Saccharomyces cerevisiae IRR1 (Cohesin subunit SCC3)

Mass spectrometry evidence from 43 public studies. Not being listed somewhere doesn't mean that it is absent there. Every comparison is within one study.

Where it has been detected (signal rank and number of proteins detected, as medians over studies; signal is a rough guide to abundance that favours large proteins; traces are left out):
* meiotic cells; no. 690 of 2600 (1 study)
* cultured cells; no. 1800 of 3700 (35 studies, middle half 1500 to 2100)

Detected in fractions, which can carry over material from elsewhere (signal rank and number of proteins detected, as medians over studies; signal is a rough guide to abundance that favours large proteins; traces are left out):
* cultured cells, chromatin; no. 87 of 4600 (1 study)

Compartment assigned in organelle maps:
* nucleus; yeast cells

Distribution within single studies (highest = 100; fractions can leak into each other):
* fractions of cultured cells: 3,000 g pellet 100, 6,000 g pellet 88, 24,000 g pellet 82, 1,000 g pellet 79, down to cytosol 9

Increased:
* tunicamycin (4 h) vs untreated, in rpn4 deletion cells [wild-type Saccharomyces cerevisiae cells grown in SCD medium]: 1.6× (n=4)
* Zeocin vs untreated, in wild-type cells [chromatin fraction of alpha-factor G1-arrested Saccharomyces cerevisiae cells]: 2.1× (n=3)

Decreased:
* 46 °C for 30 min vs 25 °C [soluble fraction of Saccharomyces cerevisiae cultures]: quantified only in 25 °C (n=3)

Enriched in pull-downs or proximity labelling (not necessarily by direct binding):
* GFP-Sgt1 pull-down vs GFP alone, at 30 °C [anti-GFP pull-downs from Saccharomyces cerevisiae cells expressing GFP or GFP-Sgt1]: 2.5× (n=4)
* GFP-Sgt1 pull-down vs GFP alone, after heat shock at 42 °C for 30 min [anti-GFP pull-downs from Saccharomyces cerevisiae cells expressing GFP or GFP-Sgt1]: 3.2× (n=4)
* Sgo1-FLAG pull-down vs untagged control [anti-FLAG pull-downs of Sgo1-6His-3FLAG from benomyl-arrested Saccharomyces cerevisiae cells vs anti-FLAG pull-downs of untagged Sgo1 from benomyl-arrested Saccharomyces cerevisiae cells]: 5× (n=5)

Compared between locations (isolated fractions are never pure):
* Elo3-isolated ER membranes vs whole cell lysate [Saccharomyces cerevisiae cells expressing Elo3 bait grown in SCD complete medium]: 1.5× higher (n=3)

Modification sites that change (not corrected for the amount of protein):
* S14 phosphorylation (P40541): rapamycin for 1 h vs untreated, in npr1 deletion cells [Saccharomyces cerevisiae cells grown in synthetic dextrose complete medium]: 2.1× lower (n=3)
* S14 phosphorylation (P40541): nitrogen starvation vs exponential growth, wild type [Saccharomyces cerevisiae wild-type cells grown in synthetic dextrose complete medium]: 2.3× lower (n=6)
* S14 phosphorylation (P40541): SPO11 (DNA breaks) vs spo11-Y135F catalytic mutant (no breaks) [meiotic prophase-arrested ndt80 pph3 deletion Saccharomyces cerevisiae diploid cells]: 9.5× higher (n=3)
* S28 phosphorylation (P40541): starvation vs exponential growth [Saccharomyces cerevisiae BY4741 cells]: quantified only in Exponential (n=2)